Title: Ighv13-2 (Immunoglobulin heavy variable 13-2) in Mus musculus [A0A087WPN7]

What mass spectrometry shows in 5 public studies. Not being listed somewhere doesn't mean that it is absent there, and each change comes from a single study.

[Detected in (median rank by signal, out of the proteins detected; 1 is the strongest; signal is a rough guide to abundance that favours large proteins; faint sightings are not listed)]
* blood plasma; #450 of 960 (3 studies, 270 to 500)
* bloodstream-form parasites (Trypanosoma brucei brucei with Mus musculus); #2400 of 5300 (1 study)

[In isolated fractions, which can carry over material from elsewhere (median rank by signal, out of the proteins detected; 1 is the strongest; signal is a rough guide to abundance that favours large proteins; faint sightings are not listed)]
* blood serum, chylomicrons; #36 of 320 (1 study)
* blood serum, VLDL; #140 of 960 (1 study)

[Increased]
* 12 days after Trypanosoma brucei brucei infection vs before infection, in control Black mice — blood plasma of C57BL/6 (Black) mice — 3.8-fold (n=3)

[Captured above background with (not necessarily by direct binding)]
* anti-TPR IP vs control rabbit serum IP — immunoprecipitates from wild-type E16.5 foetal testes of mice — 2-fold (n=3)